# Dnpep, Aspartyl aminopeptidase, Cricetulus griseus

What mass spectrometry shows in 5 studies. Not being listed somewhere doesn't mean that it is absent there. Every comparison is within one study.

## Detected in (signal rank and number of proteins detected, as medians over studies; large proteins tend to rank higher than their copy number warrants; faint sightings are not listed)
- CHO-K1 cells [no. 900 of 3700 (4 studies, 490 to 1200)]
- CHO cells [no. 600 of 1100 (1 study)]
- CHO-K1GS cells [no. 1400 of 4700 (1 study)]